Title: Lipids of human MDA-MB-468 breast cancer cells grown with methionine (negative-ion LC-MS)

MDA-MB-468 is a triple-negative human breast cancer line that cannot proliferate when methionine in its medium is replaced by homocysteine, a trait called methionine dependence. These cells were grown in medium with 100 µM methionine and harvested before any switch. Lipids from cell pellets were measured by reversed-phase LC-QTOF mass spectrometry in negative ion mode.

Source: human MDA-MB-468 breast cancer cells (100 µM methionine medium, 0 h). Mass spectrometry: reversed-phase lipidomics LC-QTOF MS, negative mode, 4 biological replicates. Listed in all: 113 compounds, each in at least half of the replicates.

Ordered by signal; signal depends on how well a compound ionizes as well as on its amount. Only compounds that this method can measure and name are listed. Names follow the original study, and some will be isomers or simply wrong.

* PI 34:1
* PC 34:1
* PE 36:2
* PC 36:2
* PE 34:1
* PI 36:2
* PG 34:1
* PE P-34:1
* Cer 42:1;O2
* PC 32:1
* PC P-34:0
* PC 34:2
* Cer 42:2;O2
* PE P-36:4
* PE P-38:6
* PC 36:1
* SM 34:1;O2
* PC 30:0
* PG 36:2
* PE 34:2
* PE P-36:2
* PI 34:2
* PC 32:0
* SM 42:2;O2
* PE 38:4
* PG 18:0_18:1
* PI 38:4
* Cer 40:1;O2
* PI 36:1
* PI 38:5
* PE P-40:7
* GlcCer 42:2
* PC 38:2
* PI 32:1
* Cer 34:1;O2
* PC 36:3
* PE P-36:1
* PE 36:3
* PC 33:1
* PI 16:0_16:0
* Cer 38:1;O2
* PC P-36:1
* Cer 41:1;O2
* PE P-40:6
* SM 36:1;O2
* PI 36:4
* SM 42:1;O2
* GlcCer 42:1;O2
* PC P-32:0
* PC 35:2
* PE 36:4
* SM 40:1;O2
* PC P-36:3
* PC P-38:4
* PE P-40:5
* PE P-34:2
* GlcCer 40:1;O2
* Cer 36:1;O2
* PG 34:2
* PC P-38:0
* SM 32:1;O2
* PC P-36:0
* PC 38:5
* PC P-34:1
* PC 34:0
* SM 38:1;O2
* PI 38:3
* PE 38:1
* Cer 40:2;O2
* PE 35:2
* PE P-36:5
* PI 36:3
* PC 36:4
* PE 40:2
* PG 40:7
* SM 42:3;O2
* PS 39:3
* PE 44:3
* PC 38:3
* PE 38:2
* SM 40:2;O2
* PC 38:6
* PC 33:2
* GlcCer 34:1;O2
* PG 36:3
* SM 33:1;O2
* PC P-36:4
* GlcCer 41:1;O2
* PI 38:6
* GlcCer 38:1;O2
* LPE 20:4
* PE P-34:0
* PI 40:6
* Cer 39:1;O2
* Cer 32:1;O2
* PC 37:4
* LPC 16:0
* LPC 18:1
* PS 36:2
* PG 44:1
* PC 36:5
* Cer 43:1;O2
* Cer 34:2;O2
* PC 38:4
* FA 18:1
* LPE 22:6
* Cer 44:1;O2
* Cer 34:0;O2
* PC 40:6
* PC 40:5
* PC 34:4
* PC P-40:4
* SM 38:2;O2

The list mixes phosphatidylinositols, phosphatidylethanolamines and their plasmalogen forms, phosphatidylglycerols, ceramides and phosphatidylcholines, which are seen here as anion adducts. Mono- and di-unsaturated 34- and 36-carbon species such as PI 34:1, PC 34:1 and PE 36:2 are the most prominent.